# Arabidopsis thaliana ATS3, Embryo-specific protein ATS3

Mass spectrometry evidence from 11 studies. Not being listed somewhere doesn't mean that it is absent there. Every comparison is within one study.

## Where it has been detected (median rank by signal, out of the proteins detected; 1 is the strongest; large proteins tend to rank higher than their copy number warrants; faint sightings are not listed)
- dry seed  #22 of 2800 (1 study)
- seed  #99 of 1400 (3 studies, 27 to 520)
- leaf  #1700 of 3700 (1 study)

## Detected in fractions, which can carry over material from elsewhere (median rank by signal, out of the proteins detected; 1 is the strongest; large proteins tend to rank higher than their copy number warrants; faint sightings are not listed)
- seed, polysomes  #46 of 5300 (1 study)
- germinating seed, heat-stable proteome  #29 of 490 (1 study)
- seed, monosomes  #150 of 6300 (1 study)
- seedling, heat-stable proteome  #66 of 650 (1 study)
- seed, heat-stable proteome  #56 of 250 (1 study)
- hypocotyl, cytosol  #300 of 1700 (1 study)

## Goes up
- 6 h after imbibition vs dry seeds, in seeds of Arabidopsis thaliana Col-0: 1.5× (n=3)
- Cvi-0 vs Col-0, imbibed seeds, monosomal fraction, in seeds of Arabidopsis thaliana accession Cvi-0 vs seeds of Arabidopsis thaliana accession Col-0: 2.2× (n=3)
- rof1 rof2 double mutant vs wild type, both at 22 °C, in rof1 rof2 double mutant Arabidopsis thaliana seedlings vs wild-type Arabidopsis thaliana seedlings: 3.8× (n=3)
- rof1 rof2 double mutant vs wild type, both after heat acclimation at 37 °C, in rof1 rof2 double mutant Arabidopsis thaliana seedlings vs wild-type Arabidopsis thaliana seedlings: 5.6× (n=3)

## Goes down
- 48 h vs 26 h after imbibition, in seeds of Arabidopsis thaliana Col-0: 1.9× (n=3)
- 24 h white light vs 0 h (etiolated), in whole seedlings of Arabidopsis thaliana Col-0 grown 3 days in the dark: 6.2× (n=3)
- 48 h white light vs 0 h (etiolated), in whole seedlings of Arabidopsis thaliana Col-0 grown 3 days in the dark: 12× (n=3)
- 72 h white light vs 0 h (etiolated), in whole seedlings of Arabidopsis thaliana Col-0 grown 3 days in the dark: 22× (n=3)
- 96 h white light vs 0 h (etiolated), in whole seedlings of Arabidopsis thaliana Col-0 grown 3 days in the dark: 18× (n=3)
- heterozygous uS10c deletion vs wild type, in 3-day-old Arabidopsis thaliana seedlings: 2.7× (n=3)